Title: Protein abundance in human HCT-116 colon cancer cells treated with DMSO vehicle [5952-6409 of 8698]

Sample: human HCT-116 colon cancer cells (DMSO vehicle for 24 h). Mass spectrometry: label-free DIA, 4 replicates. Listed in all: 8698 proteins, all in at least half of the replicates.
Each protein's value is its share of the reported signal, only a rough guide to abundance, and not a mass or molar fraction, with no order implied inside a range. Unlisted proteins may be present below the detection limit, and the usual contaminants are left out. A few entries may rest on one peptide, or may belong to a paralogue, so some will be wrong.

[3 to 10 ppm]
gene	protein
ABCD1	ATP-binding cassette sub-family D member 1
ACTMAP	Actin maturation protease
ACTR3B	Actin-related protein 3B
ACYP2	Acylphosphatase-2
ADAP1	Arf-GAP with dual PH domain-containing protein 1
ADAT1	tRNA-specific adenosine deaminase 1
AGAP1	Arf-GAP with GTPase, ANK repeat and PH domain-containing protein 1
AHCYL2	Adenosylhomocysteinase 3
AHR	Aryl hydrocarbon receptor
ALAD	Delta-aminolevulinic acid dehydratase
AMN1	Protein AMN1 homolog
AMOTL2	Angiomotin-like protein 2
ANKRD54	Ankyrin repeat domain-containing protein 54
AP1AR	AP-1 complex-associated regulatory protein
APBB2	Amyloid beta precursor protein binding family B member 2
ARFGEF1	Brefeldin A-inhibited guanine nucleotide-exchange protein 1
ARHGAP11A	Rho GTPase-activating protein 11A
ARHGAP21	Rho GTPase-activating protein 21
ARHGAP26	Rho GTPase-activating protein 26
ARHGAP39	Rho GTPase-activating protein 39
ARHGEF11	Rho guanine nucleotide exchange factor 11
ARHGEF6	Rho guanine nucleotide exchange factor 6
ARID4A/ARID4B	AT-rich interactive domain-containing protein 4A
ARL5B	ADP-ribosylation factor-like protein 5B
ARMH3	Armadillo-like helical domain-containing protein 3
ASXL1	Polycomb group protein ASXL1
ATE1	Arginyl-tRNA--protein transferase 1
ATF7	Cyclic AMP-dependent transcription factor ATF-7
ATP13A3	Polyamine-transporting ATPase 13A3
ATP8B1	Phospholipid-transporting ATPase IC
ATRIP	ATR-interacting protein
ATRN	Attractin
BLOC1S4	Biogenesis of lysosome-related organelles complex 1 subunit 4
BORCS6	BLOC-1-related complex subunit 6
BORCS7	BLOC-1-related complex subunit 7
BRCA1	Breast cancer type 1 susceptibility protein
BRI3	Membrane protein BRI3
BSDC1	BSD domain-containing protein 1
BTRC	F-box/WD repeat-containing protein 1A
C14orf119	Uncharacterized protein C14orf119
C15orf39	Uncharacterized protein C15orf39
C19orf53	Leydig cell tumor 10 kDa protein homolog
C1GALT1C1	C1GALT1-specific chaperone 1
C1orf174	UPF0688 protein C1orf174
C1orf226	Uncharacterized protein C1orf226
C2CD2L	Phospholipid transfer protein C2CD2L
C6orf120	UPF0669 protein C6orf120
CA13	Carbonic anhydrase 13
CAMK1/CAMK1D	Calcium/calmodulin-dependent protein kinase type 1
CBLC	E3 ubiquitin-protein ligase CBL-C
CBR3	Carbonyl reductase [NADPH] 3
CCDC85C	Coiled-coil domain-containing protein 85C
CCNT2	Cyclin-T2
CCP110	Centriolar coiled-coil protein of 110 kDa
CD82	CD82 antigen
CDC42BPG/CDC42BPB	Serine/threonine-protein kinase MRCK gamma
CDC6	Cell division control protein 6 homolog
CDC7	Cell division cycle 7-related protein kinase
CDCA3	Cell division cycle-associated protein 3
CEMIP2	Cell surface hyaluronidase CEMIP2
CENPQ	Centromere protein Q
CENPU	Centromere protein U
CGREF1	Cell growth regulator with EF hand domain protein 1
CHD7	Chromodomain-helicase-DNA-binding protein 7
CHD9/CHD8/CHD7	Chromodomain-helicase-DNA-binding protein 9
CHST6	Carbohydrate sulfotransferase 6
CIZ1	Cip1-interacting zinc finger protein
CKAP2L	Cytoskeleton-associated protein 2-like
CLASRP	CLK4-associating serine/arginine rich protein
CLCC1	Chloride channel CLIC-like protein 1
CLCN2	Chloride channel protein 2
CLOCK	Circadian locomoter output cycles protein kaput
CNEP1R1	Nuclear envelope phosphatase-regulatory subunit 1
CNNM3	Metal transporter CNNM3
CNNM4/CNNM2	Metal transporter CNNM4
CORO1A	Coronin-1A
COX10	Protoheme IX farnesyltransferase, mitochondrial
CPPED1	Serine/threonine-protein phosphatase CPPED1
CRACD	Capping protein-inhibiting regulator of actin dynamics
CREBZF	CREB/ATF bZIP transcription factor
CRTC3	CREB-regulated transcription coactivator 3
CSNK1G3	Casein kinase I isoform gamma-3
CTBS	Di-N-acetylchitobiase
CWC15	Spliceosome-associated protein CWC15 homolog
CWC25	Pre-mRNA-splicing factor CWC25 homolog
CYB561	Transmembrane ascorbate-dependent reductase CYB561
CYB561D2	Transmembrane reductase CYB561D2
CYP2S1	Cytochrome P450 2S1
CYTH1	Cytohesin-1
D2HGDH	D-2-hydroxyglutarate dehydrogenase, mitochondrial
DCAF11	DDB1- and CUL4-associated factor 11
DCAF6	DDB1- and CUL4-associated factor 6
DCP1B	mRNA-decapping enzyme 1B
DENND11	DENN domain-containing protein 11
DESI1	Desumoylating isopeptidase 1
DGKZ	Diacylglycerol kinase zeta
DHRS2	Dehydrogenase/reductase SDR family member 2, mitochondrial
DHRS3	Short-chain dehydrogenase/reductase 3
DHTKD1	2-oxoadipate dehydrogenase complex component E1
DIS3L	DIS3-like exonuclease 1
DMAC2L	ATP synthase subunit s, mitochondrial
DMXL2	DmX-like protein 2
DOLK	Dolichol kinase
DPF3	Zinc finger protein DPF3
DPM3	Dolichol-phosphate mannosyltransferase subunit 3
DTL	Denticleless protein homolog
DUSP9	Dual specificity protein phosphatase 9
DVL3	Segment polarity protein dishevelled homolog DVL-3
EAF1	ELL-associated factor 1
EBAG9	Receptor-binding cancer antigen expressed on SiSo cells
EDEM2	ER degradation-enhancing alpha-mannosidase-like protein 2
EEF2KMT	Protein-lysine N-methyltransferase EEF2KMT
EIF4EBP2	Eukaryotic translation initiation factor 4E-binding protein 2
EMC10	ER membrane protein complex subunit 10
EMC9	ER membrane protein complex subunit 9
ENTPD2	Ectonucleoside triphosphate diphosphohydrolase 2
ENTPD6	Ectonucleoside triphosphate diphosphohydrolase 6
EPHB2	Ephrin type-B receptor 2
EPM2AIP1	EPM2A-interacting protein 1
ERCC1	DNA excision repair protein ERCC-1
ERCC6	Chimeric ERCC6-PGBD3 protein
ERN1	Serine/threonine-protein kinase/endoribonuclease IRE1
ERVMER34-1	Endogenous retroviral envelope protein HEMO
EXT2	Exostosin-2
FAAP100	Fanconi anemia core complex-associated protein 100
FABP6	Gastrotropin
FAM107B	Protein FAM107B
FAM117A	Protein FAM117A
FAM118B	Protein FAM118B
FAM20B	Glycosaminoglycan xylosylkinase
FAM241A	Uncharacterized protein FAM241A
FAM89A	Protein FAM89A
FANCE	Fanconi anemia group E protein
FANCG	Fanconi anemia group G protein
FARP2	FERM, ARHGEF and pleckstrin domain-containing protein 2
FBXO45	F-box/SPRY domain-containing protein 1
FBXO5	F-box only protein 5
FHIP1A	FHF complex subunit HOOK-interacting protein 1A
FHIP2B	FHF complex subunit HOOK-interacting protein 2B
FKBP7	Peptidyl-prolyl cis-trans isomerase FKBP7
FKBPL	FK506-binding protein-like
FNBP1	Formin-binding protein 1
FPGT	Fucose-1-phosphate guanylyltransferase
FUNDC2	FUN14 domain-containing protein 2
G6PC3	Glucose-6-phosphatase 3
GABARAP	Gamma-aminobutyric acid receptor-associated protein
GALNT3	Polypeptide N-acetylgalactosaminyltransferase 3
GALT	Galactose-1-phosphate uridylyltransferase
GDAP2	Ganglioside-induced differentiation-associated protein 2
GEMIN7	Gem-associated protein 7
GGNBP2	Gametogenetin-binding protein 2
GGPS1	Geranylgeranyl pyrophosphate synthase
GOLGA1	Golgin subfamily A member 1
GPAM	Glycerol-3-phosphate acyltransferase 1, mitochondrial
GPAT4	Glycerol-3-phosphate acyltransferase 4
GPR107	Protein GPR107
GRAMD1A	Protein Aster-A
GSDME	Gasdermin-E
GXYLT1	Glucoside xylosyltransferase 1
H2BC20P/H2BC19P	Putative histone H2B type 2-C
HIRA	Protein HIRA
HKDC1	Hexokinase HKDC1
HNF1B	Hepatocyte nuclear factor 1-beta
HOXB4	Homeobox protein Hox-B4
HSD17B7	3-keto-steroid reductase/17-beta-hydroxysteroid dehydrogenase 7
IBTK	Inhibitor of Bruton tyrosine kinase
ICAM1	Intercellular adhesion molecule 1
IFT56	Intraflagellar transport protein 56
IFT74	Intraflagellar transport protein 74 homolog
IL17RA	Interleukin-17 receptor A
IL31RA	Interleukin-31 receptor subunit alpha
INPP5B	Type II inositol 1,4,5-trisphosphate 5-phosphatase
INSR	Insulin receptor
IRF5	Interferon regulatory factor 5
ITM2C	Integral membrane protein 2C
ITPRIPL2	Inositol 1,4,5-trisphosphate receptor-interacting protein-like 2
JADE1	Protein Jade-1
JAK1	Tyrosine-protein kinase JAK1
KAT6A	Histone acetyltransferase KAT6A
KBTBD4	Kelch repeat and BTB domain-containing protein 4
KBTBD6/KBTBD7	Kelch repeat and BTB domain-containing protein 6
KCNK1	Potassium channel subfamily K member 1
KCTD9	BTB/POZ domain-containing protein KCTD9
KDM2B	Lysine-specific demethylase 2B
KDM4A	Lysine-specific demethylase 4A
KIF18A	Kinesin-like protein KIF18A
KIF4B	Chromosome-associated kinesin KIF4B
KIRREL1	Kin of IRRE-like protein 1
KLHDC10	Kelch domain-containing protein 10
KLHL36	Kelch-like protein 36
KYAT1	Kynurenine--oxoglutarate transaminase 1
LARP6	La-related protein 6
LATS1	Serine/threonine-protein kinase LATS1
LCMT2	tRNA wybutosine-synthesizing protein 4
LCOR	Ligand-dependent corepressor
LDLRAP1	Low density lipoprotein receptor adapter protein 1
LENG1	Leukocyte receptor cluster member 1
LIMK2	LIM domain kinase 2
LPIN3	Phosphatidate phosphatase LPIN3
LRIF1	Ligand-dependent nuclear receptor-interacting factor 1
LRR1	Leucine-rich repeat protein 1
LYSMD2	LysM and putative peptidoglycan-binding domain-containing protein 2
MAFF	Transcription factor MafF
MAP3K6	Mitogen-activated protein kinase kinase kinase 6
MAP4K2	Mitogen-activated protein kinase kinase kinase kinase 2
MAPK8IP3	C-Jun-amino-terminal kinase-interacting protein 3
MAX	Protein max
MCRS1	Microspherule protein 1
MED13	Mediator of RNA polymerase II transcription subunit 13
MED22	Mediator of RNA polymerase II transcription subunit 22
Mgu	Uroporphyrinogen-III synthase
MICAL3	[F-actin]-monooxygenase MICAL3
MICU1	Calcium uptake protein 1, mitochondrial
MIF4GD	MIF4G domain-containing protein
MIS18BP1	Mis18-binding protein 1
MITD1	MIT domain-containing protein 1
MKNK1	MAP kinase-interacting serine/threonine-protein kinase 1
MMP15	Matrix metalloproteinase-15
MOSPD2	Motile sperm domain-containing protein 2
MPDU1	Mannose-P-dolichol utilization defect 1 protein
MRM2	rRNA methyltransferase 2, mitochondrial
MRS2	Magnesium transporter MRS2 homolog, mitochondrial
MTCL2	Microtubule cross-linking factor 2
MTFR2	Mitochondrial fission regulator 2
MTM1	Myotubularin
MTMR14	Phosphatidylinositol-3,5-bisphosphate 3-phosphatase MTMR14
MTNAP1	Mitochondrial nucleoid-associated protein 1
MUL1	Mitochondrial ubiquitin ligase activator of NFKB 1
MZT2A	Mitotic-spindle organizing protein 2A
NAA80	N-alpha-acetyltransferase 80
NACC2	Nucleus accumbens-associated protein 2
NANP	N-acylneuraminate-9-phosphatase
NCAPH2	Condensin-2 complex subunit H2
NDFIP2	NEDD4 family-interacting protein 2
NDOR1	NADPH-dependent diflavin oxidoreductase 1
NFKBIE	NF-kappa-B inhibitor epsilon
NFKBIL1	NF-kappa-B inhibitor-like protein 1
NGFR	Tumor necrosis factor receptor superfamily member 16
NGLY1	Peptide-N(4)-(N-acetyl-beta-glucosaminyl)asparagine amidase
NHEJ1	Non-homologous end-joining factor 1
NHSL1	NHS-like protein 1
NIPA1	Magnesium transporter NIPA1
NKAPD1	Uncharacterized protein NKAPD1
NKIRAS1	NF-kappa-B inhibitor-interacting Ras-like protein 1
NOS1AP	Carboxyl-terminal PDZ ligand of neuronal nitric oxide synthase protein
NOTCH1/NOTCH2/NOTCH3	Neurogenic locus notch homolog protein 1
NPRL3	GATOR1 complex protein NPRL3
NR2F2	COUP transcription factor 2
NSD3	Histone-lysine N-methyltransferase NSD3
OIP5	Protein Mis18-beta
OSBPL5	Oxysterol-binding protein-related protein 5
P2RX4	P2X purinoceptor 4
P3H3	Prolyl 3-hydroxylase 3
PACC1	Proton-activated chloride channel
PAN3	PAN2-PAN3 deadenylation complex subunit PAN3
PAPOLG	Poly(A) polymerase gamma
PCNX3	Pecanex-like protein 3
PCTP	Phosphatidylcholine transfer protein
PDE8A	High affinity cAMP-specific and IBMX-insensitive 3',5'-cyclic phosphodiesterase 8A
PDSS1	All trans-polyprenyl-diphosphate synthase PDSS1
PET100	Protein PET100 homolog, mitochondrial
PEX6	Peroxisomal ATPase PEX6
PGM2L1	Glucose 1,6-bisphosphate synthase
PHACTR2	Phosphatase and actin regulator 2
PHF10	PHD finger protein 10
PHF21A	PHD finger protein 21A
PHKA2	Phosphorylase b kinase regulatory subunit alpha, liver isoform
PHYHIP	Phytanoyl-CoA hydroxylase-interacting protein
PIAS3	E3 SUMO-protein ligase PIAS3
PIK3R1	Phosphatidylinositol 3-kinase regulatory subunit alpha
PIKFYVE	1-phosphatidylinositol 3-phosphate 5-kinase
PIP4K2B	Phosphatidylinositol 5-phosphate 4-kinase type-2 beta
PLXNA3/PLXNA1	Plexin-A3
POFUT2	GDP-fucose protein O-fucosyltransferase 2
POLR3K	DNA-directed RNA polymerase III subunit RPC10
PPP1R21	Protein phosphatase 1 regulatory subunit 21
PPP1R35	Protein phosphatase 1 regulatory subunit 35
PRKAB2	5'-AMP-activated protein kinase subunit beta-2
PRKD1/PRKD2	Serine/threonine-protein kinase D1
PRKRIP1	PRKR-interacting protein 1
PRUNE1	Exopolyphosphatase PRUNE1
PSD3	PH and SEC7 domain-containing protein 3
PSEN1	Presenilin-1
PSEN2	Presenilin-2
PTPN3	Tyrosine-protein phosphatase non-receptor type 3
PTPRJ	Receptor-type tyrosine-protein phosphatase eta
PTPRK	Receptor-type tyrosine-protein phosphatase kappa
PURB	Transcriptional regulator protein Pur-beta
PWWP2A	PWWP domain-containing protein 2A
PXMP2	Peroxisomal membrane protein 2
R3HDM1	R3H domain-containing protein 1
RAB20	Ras-related protein Rab-20
RAB4B	Ras-related protein Rab-4B
RABGEF1	Rab5 GDP/GTP exchange factor
RAD17	Cell cycle checkpoint protein RAD17
RADX	RPA-related protein RADX
RALGAPA1	Ral GTPase-activating protein subunit alpha-1
RAP1GAP	Rap1 GTPase-activating protein 1
RBIS	Ribosomal biogenesis factor
RBM23	Probable RNA-binding protein 23
RBPMS	RNA-binding protein with multiple splicing
RCCD1	RCC1 domain-containing protein 1
REPS2/REPS1	RalBP1-associated Eps domain-containing protein 2
RERE	Arginine-glutamic acid dipeptide repeats protein
RFWD3	E3 ubiquitin-protein ligase RFWD3
RFX5	DNA-binding protein RFX5
RGL3	Ral guanine nucleotide dissociation stimulator-like 3
RHBDD1	Rhomboid-related protein 4
RHOBTB3	Rho-related BTB domain-containing protein 3
RHOD	Rho-related GTP-binding protein RhoD
RNF10	E3 ubiquitin-protein ligase RNF10
RNF123	E3 ubiquitin-protein ligase RNF123
RNF149	E3 ubiquitin-protein ligase RNF149
ROBO3	Roundabout homolog 3
RPUSD1	RNA pseudouridylate synthase domain-containing protein 1
RTEL1	Regulator of telomere elongation helicase 1
RTL8C	Retrotransposon Gag-like protein 8C
RUFY2	RUN and FYVE domain-containing protein 2
RXRA	Retinoic acid receptor RXR-alpha
SAMD9	Sterile alpha motif domain-containing protein 9
SATB2	DNA-binding protein SATB2
SBNO2	Protein strawberry notch homolog 2
SCFD2	Sec1 family domain-containing protein 2
SDR39U1	Epimerase family protein SDR39U1
SEC14L4	SEC14-like protein 4
SEC22A	Vesicle-trafficking protein SEC22a
SELENOT	Thioredoxin reductase-like selenoprotein T
SENP2	Sentrin-specific protease 2
SERINC3	Serine incorporator 3
SETD2	Histone-lysine N-methyltransferase SETD2
SFT2D2	Vesicle transport protein SFT2B
SGK3	Serine/threonine-protein kinase Sgk3
SGTB	Small glutamine-rich tetratricopeptide repeat-containing protein beta
SH3RF1	E3 ubiquitin-protein ligase SH3RF1
SIGIRR	Single Ig IL-1-related receptor
SIKE1	Suppressor of IKBKE 1
SLC20A2	Sodium-dependent phosphate transporter 2
SLC25A21	Mitochondrial 2-oxodicarboxylate carrier
SLC25A30	Kidney mitochondrial carrier protein 1
SLC35A4	SLC35A4 upstream open reading frame protein
SLC35B1	Solute carrier family 35 member B1
SLC37A3	Sugar phosphate exchanger 3
SLC39A6	Zinc transporter ZIP6
SLC41A1/SLC41A3	Solute carrier family 41 member 1
SLC6A6	Sodium- and chloride-dependent taurine transporter
SMG5	Nonsense-mediated mRNA decay factor SMG5
SMOX	Spermine oxidase
SMYD2	N-lysine methyltransferase SMYD2
SNX7	Sorting nexin-7
SOX9	Transcription factor SOX-9
SPG7	Mitochondrial inner membrane m-AAA protease component paraplegin
SPTY2D1	Protein SPT2 homolog
SREBF1	Sterol regulatory element-binding protein 1
SREK1IP1	Protein SREK1IP1
SRGAP1	SLIT-ROBO Rho GTPase-activating protein 1
ST7	Suppressor of tumorigenicity 7 protein
STAMBPL1	AMSH-like protease
STAT2	Signal transducer and activator of transcription 2
STK11IP	Serine/threonine-protein kinase 11-interacting protein
STK35	Serine/threonine-protein kinase 35
STN1	CST complex subunit STN1
STRADA	STE20-related kinase adapter protein alpha
SUFU	Suppressor of fused homolog
SYT7	Synaptotagmin-7
SYTL1	Synaptotagmin-like protein 1
SYTL4	Synaptotagmin-like protein 4
TAB2	TGF-beta-activated kinase 1 and MAP3K7-binding protein 2
TADA2B	Transcriptional adapter 2-beta
TAF4B	Transcription initiation factor TFIID subunit 4B
TAX1BP1	Tax1-binding protein 1
TBC1D10A	TBC1 domain family member 10A
TBC1D22A/TBC1D22B	TBC1 domain family member 22A
TBC1D2B	TBC1 domain family member 2B
TBC1D8B	TBC1 domain family member 8B
TBP	TATA-box-binding protein
TEC	Tyrosine-protein kinase Tec
TEFM	Transcription elongation factor, mitochondrial
TEPSIN	AP-4 complex accessory subunit Tepsin
TEX2	Testis-expressed protein 2
TFAP4	Transcription factor AP-4
TGIF1	Homeobox protein TGIF1
TIMM29	Mitochondrial import inner membrane translocase subunit Tim29
TJAP1	Tight junction-associated protein 1
TM2D3	TM2 domain-containing protein 3
TMA7	Translation machinery-associated protein 7
TMCO4	Transmembrane and coiled-coil domain-containing protein 4
TMEM120B	Transmembrane protein 120B
TMEM131	Transmembrane protein 131
TMEM177	Transmembrane protein 177
TMEM186	Transmembrane protein 186
TMEM222	Transmembrane protein 222
TMEM237	Transmembrane protein 237
TMEM242	Transmembrane protein 242
TMEM9B	Transmembrane protein 9B
TNFAIP8	Tumor necrosis factor alpha-induced protein 8
TOMM5	Mitochondrial import receptor subunit TOM5 homolog
TPPP	Tubulin polymerization-promoting protein
TRAPPC10	Trafficking protein particle complex subunit 10
TREX1	Three-prime repair exonuclease 1
TRIM23	E3 ubiquitin-protein ligase TRIM23
TRIM38	E3 ubiquitin-protein ligase TRIM38
TRMT10A	tRNA methyltransferase 10 homolog A
TRMT44	Probable tRNA (uracil-O(2)-)-methyltransferase
TRMT61B	tRNA (adenine(58)-N(1))-methyltransferase, mitochondrial
TRUB2	Pseudouridylate synthase TRUB2, mitochondrial
TSC22D4	TSC22 domain family protein 4
TSPAN9	Tetraspanin-9
TSPO	Translocator protein
TTC14	Tetratricopeptide repeat protein 14
TTC17	Tetratricopeptide repeat protein 17
TTMP	TPA-induced transmembrane protein
TUBE1	Tubulin epsilon chain
TXNDC15	Thioredoxin domain-containing protein 15
TYW1	S-adenosyl-L-methionine-dependent tRNA 4-demethylwyosine synthase TYW1
UBE2J2	Ubiquitin-conjugating enzyme E2 J2
UBE3D	E3 ubiquitin-protein ligase E3D
UCK1	Uridine-cytidine kinase 1
UHRF2/UHRF1	E3 ubiquitin-protein ligase UHRF2
UIMC1	BRCA1-A complex subunit RAP80
UPRT	Uracil phosphoribosyltransferase homolog
USF1/USF2	Upstream stimulatory factor 1
USP28	Ubiquitin carboxyl-terminal hydrolase 28
USP38	Ubiquitin carboxyl-terminal hydrolase 38
USP42	Ubiquitin carboxyl-terminal hydrolase 42
UVSSA	UV-stimulated scaffold protein A
VGLL4	Transcription cofactor vestigial-like protein 4
VHL	von Hippel-Lindau disease tumor suppressor
VPS41	Vacuolar protein sorting-associated protein 41 homolog
VPS50	Syndetin
VSNL1	Visinin-like protein 1
WASF1	Actin-binding protein WASF1
WDFY3	WD repeat and FYVE domain-containing protein 3
WDR54	WD repeat-containing protein 54
WDR81	WD repeat-containing protein 81
WDTC1	WD and tetratricopeptide repeats protein 1
XRCC3	DNA repair protein XRCC3
XYLT2	Xylosyltransferase 2
YAE1	Protein YAE1 homolog
YEATS2	YEATS domain-containing protein 2
ZBED1	E3 SUMO-protein ligase ZBED1
ZBTB11	Zinc finger and BTB domain-containing protein 11
ZBTB20	Zinc finger and BTB domain-containing protein 20
ZBTB33	Transcriptional regulator Kaiso
ZBTB40	Zinc finger and BTB domain-containing protein 40
ZBTB9	Zinc finger and BTB domain-containing protein 9
ZC2HC1A	Zinc finger C2HC domain-containing protein 1A
ZCCHC10	Zinc finger CCHC domain-containing protein 10
ZCRB1	Zinc finger CCHC-type and RNA-binding motif-containing protein 1
ZFAND5	AN1-type zinc finger protein 5
ZFC3H1	Zinc finger C3H1 domain-containing protein
ZFX	Zinc finger X-chromosomal protein
ZIC2	Zinc finger protein ZIC 2
ZNF121	Zinc finger protein 121
ZNF143	Zinc finger protein 143
ZNF48	Zinc finger protein 48
ZNF768	Zinc finger protein 768
ZNF827	Zinc finger protein 827
ZZEF1	Zinc finger ZZ-type and EF-hand domain-containing protein 1